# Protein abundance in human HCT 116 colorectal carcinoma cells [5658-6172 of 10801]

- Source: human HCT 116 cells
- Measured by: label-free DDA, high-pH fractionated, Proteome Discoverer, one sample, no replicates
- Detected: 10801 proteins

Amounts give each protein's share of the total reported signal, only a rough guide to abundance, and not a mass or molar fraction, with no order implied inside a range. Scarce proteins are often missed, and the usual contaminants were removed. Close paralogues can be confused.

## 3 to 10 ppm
- AASS
- ABCB1
- ABHD6
- ABL2
- ACOX3
- ACTR3B
- AEN
- AFF4
- AGGF1
- AGO3
- AGPAT1
- AGPAT3
- AHCYL2
- AKR1B10
- ALG11
- ALKBH3
- ALKBH4
- ALS2
- AMD1
- AMPD3
- AMZ2
- AP4B1
- AP4E1
- APBB2
- APEX2
- APOBEC3B
- APOE
- APOL2
- ARFRP1
- ARHGAP32
- ARHGAP42
- ARHGAP8
- ARHGEF17
- ARHGEF26
- ARHGEF40
- ARID5B
- ARL14EP
- ARMH3
- ARVCF
- ASAP2
- ASB3
- ASDURF
- ASF1A
- ATG101
- ATG12
- ATG14
- ATG2A
- ATG2B
- ATN1
- ATP13A2
- ATP6V0A2
- BAD
- BAG1
- BCKDHB
- BCL7C
- BCOR
- BICD1
- BICRA
- BIRC5
- BLOC1S1
- BLOC1S2
- BRWD1
- BSDC1
- C12orf57
- C1orf50
- C2CD2
- C2CD2L
- C3orf38
- C5orf34
- C6orf132
- C6orf47
- CAMK1
- CAMK2B
- CAMK4
- CAPN5
- CASP1
- CASP9
- CBR3
- CBS
- CCDC14
- CCDC71L
- CCNDBP1
- CCNL2
- CCS
- CDC25B
- CDC25C
- CDC45
- CDH1
- CDH17
- CDH2
- CDK19
- CDT1
- CELF2
- CENPN
- CENPU
- CEP152
- CETN3
- CFAP36
- CGNL1
- CHD6
- CHMP1B
- CHURC1
- CISD3
- CKAP2L
- CLASRP
- CLDND1
- COA6
- COL5A2
- COMMD2
- CORO2A
- COX17
- CP
- CPPED1
- CRIP1
- CRTC3
- CSNK1G2
- CYP24A1
- DAAM2
- DCAF15
- DCAKD
- DCUN1D3
- DDX11
- DEPDC5
- DESI1
- DHRS11
- DHRS2
- DHRS7B
- DMD
- DNAJC15
- DNLZ
- DNMT3A
- DOCK10
- DOCK8
- DOT1L
- DPP8
- DPYSL4
- DYNLT3
- E2F6
- E4F1
- EAF1
- EAPP
- EBAG9
- EIF2AK1
- EMC10
- EMC4
- EMC6
- EMC9
- ENTR1
- EPC2
- EPG5
- ERCC5
- ERICH1
- ETV3
- EVI5
- EXOG
- EXTL3
- FADS1
- FADS3
- FAM204A
- FAM241A
- FAM32A
- FAM98C
- FBXO5
- FBXW9
- FCHSD2
- FIG4
- FIS1
- FKBPL
- FN3K
- FOXJ3
- FRRS1
- FSD1
- FTL
- FUCA1
- FUT8
- GALNT3
- GAREM1
- GET4
- GLT8D1
- GMFG
- GON4L
- GPATCH2
- GTPBP8
- GZF1
- HECTD2
- HELB
- HLA-E
- HMGCR
- HPS5
- HSPBAP1
- ICMT
- ID1
- IFI30
- IFT122
- IFT172
- IFT57
- IL16
- IL17RA
- INO80C
- INPP4B
- ISCA1
- ISCA2
- ISOC2
- ITGB6
- JADE1
- JMY
- JPH1
- KATNAL1
- KDM4B
- KHNYN
- KICS2
- KIF18A
- KIF27
- KITLG
- KLHL42
- KLHL7
- KRIT1
- L1CAM
- LAGE3
- LDB1
- LETMD1
- LGMN
- LIMCH1
- LIMK1
- LIMK2
- LPCAT3
- LPCAT4
- LPIN1
- LRATD2
- LRRC8C
- LUM
- LYRM4
- MACO1
- MAD2L1BP
- MAD2L2
- MAML1
- MANBA
- MAU2
- MAX
- MBD4
- MCTP2
- MCUB
- METAP1D
- METTL17
- MFHAS1
- MFSD10
- MGRN1
- MKNK1
- MKS1
- MLLT3
- MLYCD
- MMAA
- MME
- MOB3A
- MON1A
- MPV17L2
- MRPL35
- MRPS18C
- MSL1
- MST1R
- MTERF4
- MTF1
- MTG2
- MTMR4
- MTMR9
- MUL1
- MYC
- NAA38
- NAA80
- NAB1
- NAV2
- NAXD
- NEK1
- NEK6
- NFATC2
- NFIA
- NFIX
- NFYA
- NGRN
- NIPSNAP3A
- NME2
- NME6
- NMI
- NR2F2
- NRDE2
- NSMAF
- NT5C3B
- NTHL1
- NUBPL
- NUDT16
- OPTN
- OSBPL1A
- OSBPL2
- OSTM1
- P3H4
- PANK2
- PARP10
- PARS2
- PCDH10
- PCED1B
- PDLIM4
- PDRG1
- PDSS1
- PER1
- PEX3
- PHF12
- PHF14
- PHLDA1
- PHLPP2
- PIAS2
- PIGG
- PIGO
- PIK3C2B
- PIMREG
- PIP4K2B
- PIP4P1
- PLCB4
- PLEKHA2
- PLEKHA3
- PLEKHA7
- PLEKHG4
- PLSCR1
- PMS1
- PMS2
- POC5
- POLG2
- POMGNT1
- POMK
- PPIP5K1
- PPP1R13B
- PPP1R35
- PRDM15
- PRELID3B
- PRICKLE3
- PRKAR1B
- PRKCZ
- PRKRIP1
- PRUNE1
- PRXL2A
- PTDSS1
- PTPMT1
- PTPRG
- PTPRJ
- PXK
- QSOX1
- RAB28
- RAB2B
- RAB3IL1
- RAB3IP
- RAB5A
- RABAC1
- RAD54L2
- RAP2C
- RASA2
- RBFA
- RBM15B
- RBM4B
- RBMS2
- RDH10
- RERE
- RETREG2
- REXO1
- RIOX1
- RLIM
- RMI1
- RNASEH2C
- RNF10
- RNF181
- RNF216
- RNF34
- RNF8
- RP9
- RPAIN
- RPS6KC1
- RTTN
- RXRA
- SCAI
- SCRN3
- SELENOT
- SENP2
- SENP6
- SERPINE2
- SETD5
- SGPP1
- SGSH
- SH2B2
- SH3BP5L
- SH3PXD2A
- SHB
- SHKBP1
- SHPRH
- SHROOM1
- SIL1
- SIMC1
- SIRT7
- SKA2
- SLC12A4
- SLC25A29
- SLC25A51
- SLC27A3
- SLC27A6
- SLC30A9
- SLC38A1
- SLC39A11
- SLC4A7
- SLC5A3
- SLFN5
- SMAD1
- SMAD2
- SMCR8
- SMIM20
- SMPDL3B
- SMYD4
- SNAP47
- SNCG
- SNX11
- SNX19
- ST6GAL1
- STARD10
- STK11IP
- STRADA
- STX17
- SUFU
- SULT1A4
- SUSD2
- SYDE1
- SYNE1
- SYNE3
- SYTL4
- SYVN1
- TAB2
- TAF9B
- TAP1
- TBC1D2B
- TBC1D30
- TBCEL
- TBCK
- TBL1X
- TBPL1
- TCEA3
- TCIRG1
- TDP1
- TEFM
- TEP1
- TEX2
- TGOLN2
- THAP11
- THTPA
- TIMM17A
- TIMM8B
- TMEM115
- TMEM131L
- TMEM160
- TMEM192
- TMEM245
- TMEM41B
- TNIP1
- TNS1
- TP53I11
- TP53I3
- TPM1
- TRAPPC14
- TRIM29
- TRIM36
- TRNAU1AP
- TRPM4
- TSPAN14
- TSPAN6
- TTC13
- TTLL4
- TWSG1
- TXNDC11
- TYSND1
- TYW5
- UBAP1
- UNC93B1
- UQCR10
- URM1
- USP22
- USP42
- USP6NL
- VPS26C
- WASF1
- WDR54
- WDTC1
- WEE1
- WWP1
- WWTR1
- XRCC3
- XXYLT1
- YIPF5
- YIPF6
- ZBTB20
- ZBTB48
- ZCCHC2
- ZDHHC20
- ZDHHC3
- ZFP36L2
- ZFYVE21
- ZFYVE9
- ZHX2
- ZNF121
- ZNF277
- ZNF460
- ZNF511
- ZNF566
- ZNF618
- ZNF703
- ZNF706
- ZNF768
- ZNF771
- ZNF8
- ZNF827
- ZNRF2
- ZWILCH